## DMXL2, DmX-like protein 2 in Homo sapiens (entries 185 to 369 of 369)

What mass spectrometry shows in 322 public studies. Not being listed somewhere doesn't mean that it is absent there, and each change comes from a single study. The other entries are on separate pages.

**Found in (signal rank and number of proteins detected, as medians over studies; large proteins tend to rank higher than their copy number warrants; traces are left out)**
HCT116 cells [rank 5300 of 9000 (3 studies, 3300 to 6500)]
HFFF-TERT fibroblasts (Homo sapiens with Human betaherpesvirus 5) [rank 5000 of 7800 (1 study)]
U2OS cells [rank 5200 of 8300 (4 studies, 3200 to 6400)]
fibroblasts [rank 4900 of 7300 (1 study)]
OPM-2 cells [rank 5200 of 8100 (1 study)]
MDA-MB-468 cells [rank 6000 of 11000 (1 study)]
cultured breast cell line [rank 4800 of 6900 (1 study)]
SNU-C5 cells (Homo sapiens with Escherichia coli) [rank 5600 of 9100 (1 study)]
ARPE-19 cells [rank 5300 of 8300 (1 study)]
SNU-C5 cells [rank 5200 of 8000 (1 study)]
JJN-3 cells [rank 5400 of 8400 (1 study)]
LM2 cells [rank 5100 of 7400 (1 study)]
LS180 cells [rank 6200 of 11000 (1 study)]
fibroblasts (Homo sapiens with Murine respirovirus) [rank 5100 of 7300 (1 study)]
PANC-1 cells [rank 5500 of 8400 (1 study)]
embryoid bodies [rank 5900 of 9500 (1 study)]
foreskin fibroblasts [rank 5700 of 9000 (1 study)]
PSN1 cells [rank 5700 of 8900 (1 study)]
leukemic stem/progenitor cells [rank 5500 of 7800 (1 study)]
LP-1 cells [rank 5600 of 8100 (1 study)]
trophectoderm-like cells [rank 5800 of 8600 (1 study)]
iPSC-derived cardiomyocytes [rank 5800 of 8500 (2 studies, 4000 to 7600)]
IMR-90 cells [rank 5800 of 8500 (1 study)]
1321N1 cells [rank 6600 of 11000 (1 study)]
prostate cancer cells [rank 6300 of 9600 (1 study)]
colorectal tumor [rank 6700 of 10000 (1 study)]

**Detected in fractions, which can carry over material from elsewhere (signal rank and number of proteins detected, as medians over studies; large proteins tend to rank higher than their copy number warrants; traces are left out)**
angular gyrus, sarkosyl-insoluble fraction [rank 52 of 7500 (1 study)]
cerebral cortex, synaptoneurosomes [rank 88 of 5400 (1 study)]
angular gyrus, Sarkosyl-soluble fraction [rank 89 of 4000 (1 study)]
cerebral cortex, insoluble fraction [rank 170 of 1200 (1 study)]
cerebral cortex, sarkosyl-insoluble fraction [rank 340 of 1800 (1 study)]
spinal cord, synaptoneurosomes [rank 620 of 5500 (1 study)]
brain, sarkosyl-insoluble fraction [rank 680 of 2500 (1 study)]
Jurkat cells, extracellular vesicles [rank 1000 of 4600 (1 study)]
brain white matter, myelin [rank 1000 of 4600 (1 study)]
white matter, extracellular vesicles [rank 980 of 3500 (1 study)]
cerebral cortex, microvessels [rank 1600 of 6100 (1 study)]
A549 cells, late endosomes (Homo sapiens with Influenza A virus) [rank 2100 of 7200 (1 study)]

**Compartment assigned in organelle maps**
cytosol [NCI-H2009 cells, NCI-H727 cells]
cytosol, including cytoskeleton [MCF7 cells, NCI-H322 cells]

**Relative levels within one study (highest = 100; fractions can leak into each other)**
MCF7 cells 100, HCC70 cells 74, LCC2 cells 73, SK-BR-3 cells 72, down to HCC1569 cells 55
Kupffer cells 100, hepatic stellate cells 6, liver sinusoidal endothelial cells 3
U-937 cells 100, MM6 cells 98, Mono-Mac-6 cells 44, ML-2 cells 40, down to OCI-AML5 cells 1
KARPAS-45 cells 100, ALL-PO cells 99, Jurkat cells 97, A3 cells 94, down to MN-60 cells 28
ALL-PO cells 100, Jurkat cells 79, MOLT-13 cells 75, PEER cells 73, down to MN-60 cells 26
TT cells 100, COR-L24 cells 59, KYSE-270 cells 1, SU.86.86 cells 1

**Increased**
day 43 vs day 0 of differentiation [human cerebral organoids derived from stem cells]: 1.9-fold (n=4)
day 70 vs day 0 of differentiation [human cerebral organoids derived from stem cells]: 2.6-fold (n=4)
day 120 vs day 0 of differentiation [human cerebral organoids derived from stem cells]: 3-fold (n=4)
cortical organoids (IDMA medium) vs undifferentiated iPSCs [10-week cortical organoids differentiated from human induced pluripotent stem cells vs human induced pluripotent stem cells (UCLiOO017-A-1 line)]: 69-fold (n=3)
cortical organoids (BrainPhys medium) vs undifferentiated iPSCs [10-week cortical organoids differentiated from human induced pluripotent stem cells vs human induced pluripotent stem cells (UCLiOO017-A-1 line)]: 86-fold (n=3)
14 days of differentiation (PBS) vs undifferentiated [human neural stem cells differentiated in culture for 14 days vs human neural stem cells in culture]: 2.4-fold (n=3)
30 days of differentiation vs undifferentiated stem cells [human neocortex-derived neuroepithelial stem cell cultures]: 9.5-fold (n=3)
60 days of differentiation vs undifferentiated stem cells [human neocortex-derived neuroepithelial stem cell cultures]: 8.5-fold (n=3)
90 days of differentiation vs undifferentiated stem cells [human neocortex-derived neuroepithelial stem cell cultures]: 10-fold (n=3)
embryoid body differentiation vs undifferentiated stem cells [embryoid bodies differentiated from human H9 embryonic stem cells vs human H9 embryonic stem cells]: 1.4-fold (n=3)
TGFB1 (10 ng/mL, 48 h) vs untreated [human HCCLM3 hepatocellular carcinoma cells]: 1.6-fold (n=3)
replicative senescent vs proliferative [NP-40-soluble fraction of human IMR90 lung fibroblasts]: 1.5-fold (n=4)
replicative senescent vs proliferative, both ATP-supplemented [NP-40-soluble fraction of human IMR90 lung fibroblasts]: 2.3-fold (n=4)
induced hepatocytes vs iPSCs, both control [induced hepatocytes differentiated from human iPSCs in culture vs human induced pluripotent stem cells]: quantified only in iHep control (n=5)
Ngn2-induced neurons (18 days) vs hiPSCs [human hiPSC-derived Ngn2-induced neurons vs human hiPSCs]: 29-fold (n=2)
day 1 vs day 0 of neuronal differentiation [H9 human embryonic stem cells differentiating into induced neurons by NGN2 induction]: 1.7-fold (n=2)
day 2 vs day 0 of neuronal differentiation [H9 human embryonic stem cells differentiating into induced neurons by NGN2 induction]: 2.8-fold (n=2)
day 4 vs day 0 of neuronal differentiation [H9 human embryonic stem cells differentiating into induced neurons by NGN2 induction]: 3.2-fold (n=2)
day 6 vs day 0 of neuronal differentiation [H9 human embryonic stem cells differentiating into induced neurons by NGN2 induction]: 3.6-fold (n=2); this study has 3 more such comparisons
9 days of differentiation vs undifferentiated iPSCs [human iPSC-derived NGN2-induced glial-free excitatory neurons (igNeurons) differentiated from iPSCs]: 1.8-fold (n=3)
day 15 vs day 9 of differentiation [human iPSC-derived NGN2-induced glial-free excitatory neurons (igNeurons) differentiated from iPSCs]: 1.9-fold (n=3)
day 40 neurons vs undifferentiated iPSCs [human iPSC-derived NGN2-induced glial-free excitatory neurons (igNeurons) differentiated from iPSCs]: 3.9-fold (n=3)
day 7 of neuronal induction vs undifferentiated iPSCs [human iPSC-derived cells carrying doxycycline-inducible NGN2, cultured feeder-free]: 15-fold (n=3)
day 14 of neuronal induction vs undifferentiated iPSCs [human iPSC-derived cells carrying doxycycline-inducible NGN2, cultured feeder-free]: 19-fold (n=3)
IFNγ plus LPS vs IL-4 (48 h) [macrophages differentiated from human induced pluripotent stem cells]: 2.2-fold (n=3)
1000 nM PTN vs untreated [human iPSC-derived microglia-like cells]: 1.5-fold (n=4)
day 3 of neuronal differentiation vs undifferentiated iPSCs [human KOLF2.1J iPSCs differentiated into neurons in culture]: 2.3-fold (n=5)
day 7 of neuronal differentiation vs undifferentiated iPSCs [human KOLF2.1J iPSCs differentiated into neurons in culture]: 4.3-fold (n=5)
day 10 of neuronal differentiation vs undifferentiated iPSCs [human KOLF2.1J iPSCs differentiated into neurons in culture]: 5.8-fold (n=5)
day 14 of neuronal differentiation vs undifferentiated iPSCs [human KOLF2.1J iPSCs differentiated into neurons in culture]: 8.2-fold (n=5); this study has 2 more such comparisons
day 5 vs day 3 of doxycycline-induced NGN3 differentiation [human NGN3-inducible iPSC-derived neurons (NGN3m line) differentiated in culture]: 2-fold (n=3)
day 17 of differentiation vs day 0 iPSCs [human Ff-I01 iPSCs differentiated into hepatocyte-like cells in 2D culture]: 6.4-fold (n=2)
day 21 of differentiation vs day 0 iPSCs [human Ff-I01 iPSCs differentiated into hepatocyte-like cells in 2D culture]: 11-fold (n=3)
hepatocellular carcinoma tumor vs adjacent non-tumor tissue [liver tissue from patients with hepatocellular carcinoma]: 1.9-fold (n=124)
day 15 of differentiation vs day 0, wild type [human LUHMES cells differentiated towards neurons in culture]: 4.9-fold (n=3)
M1 macrophages vs monocytes [monocyte-derived myeloid cells from healthy human blood donors vs monocytes from healthy human blood donors]: 5.2-fold (n=3)
M2 macrophages vs monocytes [monocyte-derived myeloid cells from healthy human blood donors vs monocytes from healthy human blood donors]: 3.3-fold (n=3)
long-term estrogen-deprived (LTED) vs parental, both serum-starved and unstimulated [human MCF7 breast cancer cells]: 2.7-fold (n=3)
long-term estrogen-deprived (LTED) cells in their own estrogen-free medium vs parental cells in normal medium [human MCF7 breast cancer cells]: 8.5-fold (n=3)
long-term estrogen deprivation vs parental regular medium [human MCF7 breast cancer cells]: 9-fold (n=3)
palbociclib (7 days) vs DMSO, in serum-containing medium [human MDA-MB-231 breast cancer cells]: 1.4-fold (n=2)
hydroxychloroquine vs water control [human MIA PaCa-2 pancreatic cancer cells]: quantified only in HCQ (n=3)
CAF-induced MDSC vs immature dendritic cells [monocyte-derived myeloid cells from healthy human blood donors]: 3-fold (n=3)
day 3 vs day 0 of neuronal induction, 2D culture [human ReNcell neural stem cells differentiated into neurons]: 1.5-fold (n=2)
day 8 vs day 0 of neuronal induction, 2D culture [human ReNcell neural stem cells differentiated into neurons]: 1.6-fold (n=2)
day 18 vs day 0 of neuronal induction, 2D culture [human ReNcell neural stem cells differentiated into neurons]: 1.6-fold (n=2)
palbociclib 6 days vs 2 days [human RPE1 cells arrested in G1 with palbociclib]: 1.6-fold (n=3)
palbociclib alone (enlarged) vs palbociclib plus Torin1 for 6 days [human RPE1 cells arrested in G1 with palbociclib]: 1.6-fold (n=3)
retinoic acid then retinoic acid plus TPA in 10% FBS for 6 days vs undifferentiated [human SH-SY5Y neuroblastoma cells]: 1.5-fold (n=3)
retinoic acid in 3% FBS for 6 days vs undifferentiated [human SH-SY5Y neuroblastoma cells]: 1.8-fold (n=3)
retinoic acid then retinoic acid plus TPA in 3% FBS for 6 days vs undifferentiated [human SH-SY5Y neuroblastoma cells]: 1.7-fold (n=3)
PMA-differentiated M0 macrophages vs undifferentiated THP-1 monocytes [PMA-differentiated human THP-1 macrophages vs human THP-1 cells]: 1.8-fold (n=3)
2% DMSO vs N2B27 medium without DMSO [human naive pluripotent stem cells differentiated in 2D culture toward trophectoderm]: 2.3-fold

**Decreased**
CR-1-31-B (10 nM, 36 h) vs DMSO [human A375 melanoma cells]: 1.7-fold (n=4)
BRAF-inhibitor-resistant A375R vs parental A375, both DMSO-treated [BRAF-inhibitor-resistant human A375R melanoma cells selected with PLX4032 vs human A375 melanoma cells]: 1.6-fold (n=4)
development group (neonates and infants) vs children and adults [brain microvessels isolated from post-mortem human cortex]: 2.8-fold (n=10)
covalent PIN1 inhibitor CL41 vs DMSO [cultured human cells]: 1.4-fold (n=2)
CB039 (24 h) vs DMSO [human HCT-116 colon cancer cells]: 1.7-fold (n=4)
CB093 (24 h) vs DMSO [human HCT-116 colon cancer cells]: 1.5-fold (n=4)
chronic heat stress 39 °C for 1 day vs 37 °C, wild type [human HEK293T cells]: 2.3-fold (n=3)
chronic heat stress 39 °C for 4 days vs 37 °C, wild type [human HEK293T cells]: 1.6-fold (n=3)
chronic heat stress 39 °C for 4 days vs 37 °C, Hsp90α knockout [human HEK293T cells]: 1.8-fold (n=3)
DMAG-17 (3 days) vs untreated [proliferative early-passage human IMR90 lung fibroblasts]: 2.5-fold (n=3)
chronic BRAF-inhibitor resistant vs parental, both DMSO-treated [human K029A melanoma cells]: 2.2-fold (n=3)
imatinib-resistant ImR vs parental K562, both drug-free [human K562 chronic myeloid leukemia cells and their imatinib-resistant derivative ImR]: 1.5-fold (n=4)
tamoxifen-resistant (TAMR) cells with 4-hydroxytamoxifen vs parental cells in normal medium [human MCF7 breast cancer cells]: 1.6-fold (n=3)
10 µM TBBPA vs DMSO (8 days) [in vitro differentiated human SGBS adipocytes]: 1.7-fold (n=4)
DON vs untreated [human U937 promonocytic cells]: 1.4-fold (n=3)
DON plus prostratin vs untreated [human U937 promonocytic cells]: 1.4-fold (n=3)

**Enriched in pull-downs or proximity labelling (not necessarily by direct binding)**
FLAG-SPSB1 pull-down vs empty vector pull-down [anti-FLAG pull-downs from human 293FT cells]: quantified only in SPSB1 bait (n=4)
FLAG-RSK3 pull-down vs empty FLAG vector pull-down [anti-FLAG pull-downs from human 293GP cells]: quantified only in FLAG-RSK3 (n=3)
RAF1 K375M-TurboID vs GFP-TurboID, both in full medium [streptavidin pull-downs of biotinylated proteins from human cells with doxycycline-inducible TurboID fusions]: 2.2-fold (n=3)
RAF1 catalytic domain-TurboID vs GFP-TurboID, both in full medium [streptavidin pull-downs of biotinylated proteins from human cells with doxycycline-inducible TurboID fusions]: 3.6-fold (n=3)
RAF1 catalytic domain-TurboID vs GFP-TurboID, both serum starved for 20 h [streptavidin pull-downs of biotinylated proteins from human cells with doxycycline-inducible TurboID fusions]: 2.6-fold (n=3)
RAF1 catalytic domain-TurboID vs GFP-TurboID, both amino acid starved for 30 min [streptavidin pull-downs of biotinylated proteins from human cells with doxycycline-inducible TurboID fusions]: 2.9-fold (n=3)
EZH1 pull-down vs IgG control, cycling cells [anti-EZH1 pull-downs from human fibroblasts vs anti-IgG pull-downs from human fibroblasts]: quantified only in Cycling EZH1 (n=3)
EZH1 pull-down vs IgG control, quiescent cells [anti-EZH1 pull-downs from human fibroblasts vs anti-IgG pull-downs from human fibroblasts]: quantified only in Quiescent EZH1 (n=3)
TurboID-TMEM192 vs cytosolic TurboID-NES, both after starvation and replenishment [streptavidin pull-downs of biotinylated proteins from human Flp-In T-REx 293 cells expressing TurboID fusions]: 15-fold (n=3)
lysosomal APEX2 (LAMP1) vs cytosolic APEX2 (NES) [streptavidin pull-downs of APEX2-biotinylated proteins from human HEK293T cells]: 2.6-fold (n=3)
EV RNA-tagged pull-down vs control, 3 h co-incubation [RNA-binding protein pull-downs from human Jurkat T cells co-incubated with EVs from RBE cells]: 4.7-fold (n=3)
EV RNA-tagged pull-down vs control, 5 h co-incubation [RNA-binding protein pull-downs from human Jurkat T cells co-incubated with EVs from RBE cells]: 6.1-fold (n=3)
BirA-KINDLIN3 vs wild type, both with biotin [streptavidin pull-downs from human NB4 promyelocytic leukemia cells differentiated with ATRA for 7 days]: 12-fold (n=3)
BirA-KINDLIN3 vs wild type, both without added biotin [streptavidin pull-downs from human NB4 promyelocytic leukemia cells differentiated with ATRA for 7 days]: 2.1-fold (n=3)

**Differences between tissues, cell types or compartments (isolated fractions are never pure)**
late vs early endosomes, infected without amphotericin B [Homo sapiens A549 cells]: 2.4-fold higher (n=3)
density fraction 4 (endo-lysosomal-enriched EVs) vs fraction 1 (plasma membrane-enriched EVs) [extracellular vesicles isolated by density gradient from postmortem brain tissue of individuals with Alzheimer's disease]: 3.3-fold higher (n=8)
density fraction 8 vs fraction 1 [extracellular vesicles isolated by density gradient from postmortem brain tissue of individuals with Alzheimer's disease]: 2.1-fold higher (n=5)
isolated cerebral vessels vs bulk cortical tissue [cortical brain tissue of healthy adult humans]: 4.9-fold lower (n=4)
islets vs exocrine tissue, non-pregnant [Homo sapiens]: 3.2-fold higher (n=6)
white matter vs cortex in control brain [laser-microdissected formalin-fixed post-mortem human brain tissue]: 6.3-fold lower (n=3)

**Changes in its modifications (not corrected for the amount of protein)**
S1140 phosphorylation (Q8TDJ6): 10% serum (10 min) vs untreated [human HaCaT cells]: 3-fold higher (n=4)
S1140 phosphorylation (Q8TDJ6): 10% serum (10 min) vs untreated [human ML-1 cells]: 1.8-fold higher (n=4)
S1151 phosphorylation (Q8TDJ6): overnight delay vs direct processing, both snap-frozen [mononuclear cells from acute myeloid leukemia patient blood, snap-frozen]: 3.1-fold higher (n=2)
S1151 phosphorylation (Q8TDJ6): cisplatin for 24 h vs untreated, V5-CT45 cells [human OVCAR5 ovarian cancer cells]: 1.9-fold lower (n=4)
S1400 phosphorylation (Q8TDJ6): VEGFA (15 min) vs untreated [human coronary artery endothelial cells in culture]: 2-fold higher (n=4)
S1400 phosphorylation (Q8TDJ6): long-term estrogen-deprived (LTED) vs parental, both serum-starved and unstimulated [human MCF7 breast cancer cells]: 6.1-fold higher (n=3)
S1400 phosphorylation (Q8TDJ6): long-term estrogen-deprived (LTED) cells in their own estrogen-free medium vs parental cells in normal medium [human MCF7 breast cancer cells]: 8.3-fold higher (n=3)
S1400 phosphorylation (Q8TDJ6): 10% serum (10 min) vs untreated [human ML-1 cells]: 1.6-fold higher (n=4)
S1400 phosphorylation (Q8TDJ6): DYRK1B-SFB overexpression (doxycycline, 36 h) vs DYRK1B control line [human RPE1 epithelial cells]: 1.4-fold higher (n=2)
S1400 phosphorylation (Q8TDJ6): SCF (8 min) vs untreated [human skin-derived mast cells cultured from skin]: 8.8-fold lower (n=3)
S1400 phosphorylation (Q8TDJ6): SCF (8 min) vs untreated [human skin-derived mast cells cultured from foreskin tissue]: 8.8-fold lower (n=3)
S1404 phosphorylation (Q8TDJ6): SCF (30 min) vs untreated [human skin-derived mast cells cultured from skin]: quantified only in SCF 30 min (n=3)
S1404 phosphorylation (Q8TDJ6): SCF (30 min) vs untreated [human skin-derived mast cells cultured from foreskin tissue]: quantified only in SCF 30 min (n=3)
S1857 phosphorylation (Q8TDJ6): cisplatin for 24 h vs untreated, V5 control cells [human OVCAR5 ovarian cancer cells]: 2.1-fold lower (n=4)
S1857 phosphorylation (Q8TDJ6): vvDD-IL2 vaccinia virus infection vs mock [human PANC-1 pancreatic carcinoma cells]: 1.6-fold lower (n=4)
S1857 phosphorylation (Q8TDJ6): copanlisib plus subasumstat (24 h) vs vehicle control (24 h) [human pancreatic ductal adenocarcinoma cells]: 1.8-fold lower (n=3)
S1857 phosphorylation (Q8TDJ6): DYRK1A(WT)-SFB overexpression vs parental [human RPE-1 retinal pigment epithelial cells]: 1.5-fold higher (n=4)
S1857 phosphorylation (Q8TDJ6): kinase-dead DYRK1A(K188R)-SFB vs wild-type DYRK1A-SFB overexpression [human RPE-1 retinal pigment epithelial cells]: 1.3-fold lower (n=4)
S1984 phosphorylation (Q8TDJ6): long-term estrogen-deprived (LTED) vs parental, both serum-starved and unstimulated [human MCF7 breast cancer cells]: 7.6-fold higher (n=3)
S1984 phosphorylation (Q8TDJ6): 2 µM rosiglitazone vs solvent control [differentiated human SGBS adipocytes at day 12]: quantified only in rosiglitazone (n=4)
S2123 phosphorylation (Q8TDJ6): HBSS starvation (1 h) vs fed DMEM [human A549 cells]: 3.9-fold lower (n=6)
S2197 phosphorylation (Q8TDJ6): trametinib (1 µM, 2 h) vs DMSO [human WM239a melanoma cells stably expressing BRAF V600E]: 5.2-fold lower (n=4)
S2399 phosphorylation (Q8TDJ6): 10% serum (10 min) vs untreated [human BT-474 cells]: 1.8-fold higher (n=4)
S2399 phosphorylation (Q8TDJ6): 10% serum (10 min) vs untreated [human DLD-1 cells]: 5.9-fold higher (n=4)
S2399 phosphorylation (Q8TDJ6): 10% serum (10 min) vs untreated [human HaCaT cells]: 2.1-fold higher (n=4)
S2399 phosphorylation (Q8TDJ6): glucagon vs vehicle [human hepatocellular carcinoma cells, phosphopeptide-enriched]: 13-fold higher (n=4)
S2399 phosphorylation (Q8TDJ6): overnight delay vs direct processing, both snap-frozen [mononuclear cells from acute myeloid leukemia patient blood, snap-frozen]: 3.1-fold higher (n=2)
S2399 phosphorylation (Q8TDJ6): 10% serum (10 min) vs untreated [human ML-1 cells]: 1.9-fold higher (n=4)
S2399 phosphorylation (Q8TDJ6): okadaic acid vs untreated [human retinal pigment epithelial cells]: 1.5-fold higher (n=3)
S2399 phosphorylation (Q8TDJ6): SCF (8 min) vs untreated [human skin-derived mast cells cultured from skin]: quantified only in SCF 8 min (n=3)
S326 phosphorylation (Q8TDJ6): 10% serum (10 min) vs untreated [human cardiac myocytes (HCM) in culture]: 19-fold lower (n=4)
S326 phosphorylation (Q8TDJ6): long-term estrogen-deprived (LTED) vs parental, both serum-starved and unstimulated [human MCF7 breast cancer cells]: 13-fold higher (n=3)
S326 phosphorylation (Q8TDJ6): long-term estrogen-deprived (LTED) cells in their own estrogen-free medium vs parental cells in normal medium [human MCF7 breast cancer cells]: 17-fold higher (n=3)
S326 phosphorylation (Q8TDJ6): 10% serum (10 min) vs untreated [human ML-1 cells]: 1.7-fold higher (n=4)
S434 phosphorylation (Q8TDJ6): vvDD-IL2 vaccinia virus infection vs mock [human PANC-1 pancreatic carcinoma cells]: 3.1-fold higher (n=4)
S434 phosphorylation (Q8TDJ6): 4 days vs 0 min of differentiation [human pluripotent stem cells differentiating into cerebral organoids]: 2.2-fold higher (n=4)
S434 phosphorylation (Q8TDJ6): 8 days vs 0 min of differentiation [human pluripotent stem cells differentiating into cerebral organoids]: 2.3-fold higher (n=4)
S451 phosphorylation (Q8TDJ6): DYRK1B-SFB overexpression (doxycycline, 36 h) vs DYRK1B control line [human RPE1 epithelial cells]: 1.4-fold higher (n=2)
S473 phosphorylation (Q8TDJ6): long-term estrogen-deprived (LTED) vs parental, both serum-starved and unstimulated [human MCF7 breast cancer cells]: 12-fold higher (n=3)
S473 phosphorylation (Q8TDJ6): long-term estrogen-deprived (LTED) cells in their own estrogen-free medium vs parental cells in normal medium [human MCF7 breast cancer cells]: 14-fold higher (n=3)
S929 phosphorylation (Q8TDJ6): 10% serum (10 min) vs untreated [human HaCaT cells]: 26-fold lower (n=4)
S929 phosphorylation (Q8TDJ6): cisplatin for 24 h vs untreated, V5-CT45 cells [human OVCAR5 ovarian cancer cells]: 2.1-fold lower (n=4)
S929 phosphorylation (Q8TDJ6): vvDD-IL2 vaccinia virus infection vs mock [human PANC-1 pancreatic carcinoma cells]: 1.6-fold lower (n=4)
S930 phosphorylation (Q8TDJ6): overnight delay vs direct processing, both snap-frozen [mononuclear cells from acute myeloid leukemia patient blood, snap-frozen]: quantified only in overnight, snap-frozen (n=2)
S932 phosphorylation (Q8TDJ6): overnight delay vs direct processing, both snap-frozen [mononuclear cells from acute myeloid leukemia patient blood, snap-frozen]: quantified only in overnight, snap-frozen (n=2)
S932 phosphorylation (Q8TDJ6): okadaic acid vs untreated [human retinal pigment epithelial cells]: 2.2-fold higher (n=3)
S945 phosphorylation (Q8TDJ6): 10% serum (10 min) vs untreated [human cardiac myocytes (HCM) in culture]: 2-fold lower (n=4)
S945 phosphorylation (Q8TDJ6): 10% serum (10 min) vs untreated [human DLD-1 cells]: 1.9-fold lower (n=4)
S945 phosphorylation (Q8TDJ6): 10% serum (10 min) vs untreated [human ML-1 cells]: 1.7-fold lower (n=4)
T330 phosphorylation (Q8TDJ6): 10% serum (10 min) vs untreated [human DLD-1 cells]: 5.2-fold higher (n=4)